## G3PNE8 (Hemoglobin, alpha embryonic 5), Gasterosteus aculeatus

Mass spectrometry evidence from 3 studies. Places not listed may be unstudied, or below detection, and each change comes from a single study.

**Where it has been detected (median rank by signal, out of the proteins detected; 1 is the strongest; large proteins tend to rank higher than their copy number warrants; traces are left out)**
• gill  no. 7 of 1200 (1 study)
• body cavity fluid  no. 11 of 150 (1 study)
• liver  no. 30 of 710 (1 study)
• body cavity fluid (Gasterosteus aculeatus with Schistocephalus solidus)  no. 22 of 180 (1 study)